## Mus musculus Klf15, Krueppel-like factor 15 [Q9EPW2]

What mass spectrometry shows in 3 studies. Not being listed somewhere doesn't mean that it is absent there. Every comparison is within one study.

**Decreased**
* liver of mice fed a choline-deficient, L-amino acid-defined, high-fat diet; CGI-58 ASO vs control ASO, both on CDAHFD: 1.5x (n=6)

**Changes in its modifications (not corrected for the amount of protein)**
* S237 phosphorylation (Q9EPW2): 3T3-L1 adipocytes differentiated in culture from fibroblasts; insulin stimulation vs no insulin, both untreated: 2.1x higher (n=4)
* S237 phosphorylation (Q9EPW2): liver of mice; AgRP neuron-activating transgene vs control genotype, both with intact Npy, 4 h stimulation: 1.7x higher (n=6)